## Phosphoacetylglucosamine mutase (PGM3), Bos taurus [F1MS56]

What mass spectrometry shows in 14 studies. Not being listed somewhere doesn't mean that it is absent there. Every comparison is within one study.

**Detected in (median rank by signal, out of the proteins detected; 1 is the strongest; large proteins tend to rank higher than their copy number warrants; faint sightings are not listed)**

- submandibular gland  no. 260 of 3100 (1 study)
- anterior pituitary  no. 440 of 3800 (1 study)
- oocytes  no. 220 of 840 (1 study)
- granulosa cells  no. 710 of 4100 (1 study)
- arcuate nucleus  no. 880 of 4300 (1 study)
- endometrial epithelial cells  no. 660 of 1700 (1 study)
- kidney  no. 1500 of 5200 (1 study)
- myoblasts  no. 1500 of 4800 (1 study)
- vitreous humor  no. 760 of 1200 (1 study)
- testis  no. 1600 of 4400 (1 study)
- rumen epithelium  no. 1400 of 3000 (1 study)
- MDBK cells  no. 1800 of 3100 (1 study)
- MDBK cells (Bos taurus with Caprine alphaherpesvirus 1)  no. 1900 of 3100 (1 study)

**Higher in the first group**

- primary bovine myoblast lines derived from skeletal muscle and expanded in culture; conventional differentiation medium vs undifferentiated myoblasts in myoblast medium: 1.5x (n=2)

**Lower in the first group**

- culture medium of knee articular cartilage explants from 1-2-week-old calves; mechanical injury vs uninjured: 3.2x (n=3)
- culture medium of knee articular cartilage explants from 1-2-week-old calves; injury plus cytokines vs untreated: 1.7x (n=3)

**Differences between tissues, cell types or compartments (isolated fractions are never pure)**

- soluble fraction of lens cortex fiber cells from bovine lenses; outer cortex region 1 vs outer cortex region 2: 1.6x lower (n=4)
- insoluble fraction of lens cortex fiber cells from bovine lenses; outer cortex region 2 vs inner cortex: 2.1x lower (n=4)